Type 1 phosphatidylinositol 4,5-bisphosphate 4-phosphatase (Pip4p1), Rattus norvegicus

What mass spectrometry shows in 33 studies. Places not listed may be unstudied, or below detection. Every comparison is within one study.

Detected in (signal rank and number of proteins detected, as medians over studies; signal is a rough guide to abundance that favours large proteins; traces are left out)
* blood; no. 660 of 1400 (1 study)
* biotube graft; no. 940 of 1600 (1 study)
* cultured neuronal cells; no. 2200 of 6300 (1 study)
* neurointermediate lobe of pituitary; no. 2500 of 7400 (2 studies, 1600 to 3500)
* NR8383 cells; no. 2300 of 6000 (1 study)
* spinal cord; no. 2400 of 5500 (4 studies, 1900 to 3900)
* cortical neurons; no. 1900 of 3300 (2 studies, 1300 to 2500)
* kidney tubules; no. 2700 of 5900 (1 study)
* bone marrow mesenchymal stromal cells; no. 3100 of 7300 (1 study)
* testis; no. 2400 of 4200 (2 studies, 1900 to 3000)
* liver; no. 2800 of 5300 (2 studies, 1900 to 3700)
* glomerulus; no. 3000 of 6200 (1 study)
* medial amygdala; no. 2700 of 4500 (1 study)
* INS-1E cells; no. 4000 of 10000 (1 study)
* prostate; no. 2500 of 3900 (1 study)
* lateral septum; no. 2500 of 3800 (1 study)
* hippocampus; no. 3800 of 8000 (3 studies, 3100 to 4300)
* cerebral cortex; no. 2700 of 3900 (1 study)
* kidney; no. 4000 of 7600 (2 studies, 3100 to 5000)
* frontal cortex; no. 3800 of 6700 (1 study)

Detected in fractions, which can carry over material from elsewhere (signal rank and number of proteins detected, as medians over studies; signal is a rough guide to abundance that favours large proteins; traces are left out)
* L6 myoblasts, membranes; no. 1200 of 6200 (1 study)
* brain, synaptic vesicles; no. 890 of 3200 (1 study)
* liver, microsomes; no. 1600 of 5400 (1 study)
* INS-1E cells, nucleus; no. 2300 of 9300 (1 study)

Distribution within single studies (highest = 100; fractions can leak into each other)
* angiotumoroids 100, microvascular fragment spheroids 90, tumor cell spheroids 47
* fractions of INS-1E cells: nucleus 100, membranes 52, whole 38, cytoplasm 4

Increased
* angiotumoroid (tumor cells plus microvascular fragments) vs tumor cell spheroid, in angiotumoroids of primary rat breast tumor cells co-cultured with adipose-derived microvascular fragments in low-attachment culture vs spheroids of primary rat breast tumor cells grown in low-attachment culture: 2× (n=4)

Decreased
* 7-day myotubes vs undifferentiated myoblasts, in membrane-enriched fraction of rat L6 myoblast cell line differentiated into myotubes: 1.3× (n=3)

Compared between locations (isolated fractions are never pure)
* synaptic vesicle fraction vs synaptosome fraction, in Rattus norvegicus brain: 4.6× higher (n=3)
* cytoplasm vs total lysate, in Rattus norvegicus INS-1E cells: 15× lower (n=3)
* nucleus vs total lysate, in Rattus norvegicus INS-1E cells: 2.4× higher (n=3)